**Intracellular metabolites of human BT-474 breast cancer cells treated with 40 µM Fasnall**

This comparison covers the highest dose in a series: BT-474 cells given 40 µM Fasnall or DMSO for 24 h. Fasnall was marketed as a fatty acid synthase inhibitor, but this study shows that it blocks mitochondrial Complex I. Blocking Complex I causes reduced NADH to build up and TCA cycle intermediates to drain.

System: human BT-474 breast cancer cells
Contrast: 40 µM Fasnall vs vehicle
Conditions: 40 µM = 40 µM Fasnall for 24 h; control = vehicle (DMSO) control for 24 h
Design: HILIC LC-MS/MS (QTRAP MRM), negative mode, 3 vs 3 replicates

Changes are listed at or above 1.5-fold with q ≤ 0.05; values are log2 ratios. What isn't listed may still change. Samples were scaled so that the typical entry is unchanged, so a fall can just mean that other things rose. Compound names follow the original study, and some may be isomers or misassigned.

Of 52 compounds tested, 15 were higher and 16 lower in “40 µM” than in “control”.

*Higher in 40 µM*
compound	log2 ratio	same direction in
Cystine	+5.2	3/3
Lactic acid	+2.9	3/3
Octanoyl-CoA	+2.3	3/3
Citrulline	+2.2	3/3
Phenylalanine	+2.2	3/3
Palmitic acid	+2.1	3/3
Arginine	+2.1	3/3
Stearic acid	+1.9	3/3
Palmitoleic acid	+1.5	3/3
NADH	+1.5	3/3
Propionic acid	+1.5	3/3
Myristic acid	+1.4	3/3
Riboflavin	+1.3	3/3
Folic acid	+1.0	3/3
Glucose	+0.7	3/3

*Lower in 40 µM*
molecule	log2 ratio	same direction in
Oxaloacetic acid	-5.4	3/3
Succinyl-CoA	-4.1	3/3
Succinic acid	-3.9	3/3
2-Oxoglutaric acid	-3.7	3/3
Malonyl-CoA	-2.5	3/3
Propionyl-CoA	-1.9	3/3
Fumaric acid	-1.9	3/3
Palmitoyl-CoA	-1.8	3/3
Malic acid	-1.5	3/3
GSSG	-1.3	3/3
Butyryl-CoA	-1.2	3/3
Palmitoleoyl-CoA	-0.9	3/3
Myristoyl-CoA	-0.9	3/3
Oleoyl-CoA	-0.9	3/3
Taurine	-0.8	3/3
NAD+	-0.6	3/3

Cystine rises about 38-fold, and oxaloacetate, succinyl-CoA, succinate and 2-oxoglutarate all fall more than tenfold. Several acyl-CoAs, including malonyl-, palmitoyl- and propionyl-CoA, decrease while free palmitic and stearic acid increase. Malonyl-CoA falling rather than accumulating argues against direct FASN inhibition.